TG 16:0_18:1_24:1

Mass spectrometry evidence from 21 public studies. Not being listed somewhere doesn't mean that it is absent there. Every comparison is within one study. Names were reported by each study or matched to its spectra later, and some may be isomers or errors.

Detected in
- liver (Mus musculus) [3 studies]
- MIA PaCa-2 cells (Homo sapiens) [2 studies]
- right ventricle (Ovis aries) [2 studies]
- Abram cells (Canis lupus familiaris) [1 study]
- Angus cells (Canis lupus familiaris) [1 study]
- C2 cells (Canis lupus familiaris) [1 study]
- CML10C2 cells (Canis lupus familiaris) [1 study]
- CML6M cells (Canis lupus familiaris) [1 study]
- CMT12 cells (Canis lupus familiaris) [1 study]
- CMT27 cells (Canis lupus familiaris) [1 study]
- D17 cells (Canis lupus familiaris) [1 study]
- DH82 cells (Canis lupus familiaris) [1 study]
- Den-HSA cells (Canis lupus familiaris) [1 study]
- Gracie cells (Canis lupus familiaris) [1 study]
- Jones cells (Canis lupus familiaris) [1 study]
- Moresco cells (Canis lupus familiaris) [1 study]
- OSA8 cells (Canis lupus familiaris) [1 study]
- Tyler1 cells (Canis lupus familiaris) [1 study]
- Yamane cells (Canis lupus familiaris) [1 study]
- skeletal muscle (Danio rerio) [1 study]
- head (Drosophila melanogaster) [1 study]
- dedifferentiated liposarcoma cells (Homo sapiens) [1 study]
- superior frontal grey matter (Homo sapiens) [1 study]
- superior frontal white matter (Homo sapiens) [1 study]
- superior parietal grey matter (Homo sapiens) [1 study]
- superior parietal white matter (Homo sapiens) [1 study]
- A375 cells (Homo sapiens) [1 study]
- HCT116 spheroids (Homo sapiens) [1 study]
- HT-29 spheroids (Homo sapiens) [1 study]
- PANC-1 cells (Homo sapiens) [1 study]
- Hep3B cells (Homo sapiens) [1 study]
- brown adipose tissue (Mus musculus) [1 study]
- ear skin (Mus musculus) [1 study]
- kidney (Mus musculus) [1 study]
- testis (Mus musculus) [1 study]
- adipose tissue (Mus musculus) [1 study]
- blood plasma (Mus musculus) [1 study]
- liver tumor (Mus musculus) [1 study]
- CD8+ T cells (Mus musculus) [1 study]
- bone marrow-derived macrophages (Mus musculus) [1 study]
- perigonadal white adipose tissue (Mus musculus) [1 study]
- brain (Mus musculus) [1 study]

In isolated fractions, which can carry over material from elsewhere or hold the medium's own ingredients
- skeletal muscle, mitochondria (Mus musculus) [1 study]

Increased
- bone marrow-derived macrophages from mice | LPS plus IFNγ vs untreated | 7.2x (n=4)
- activated OT-I CD8+ T cells from mice expanded in culture | phosphoethanolamine (3 days) vs control medium | 2.3x (n=5)
- activated OT-I CD8+ T cells from mice expanded in culture | phosphoethanolamine (5 days) vs control medium | 2.8x (n=5)

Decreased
- liver of 8-10 week old male C57BL/6J mice | Fads2 knockout vs wild type | 3.9x (n=3)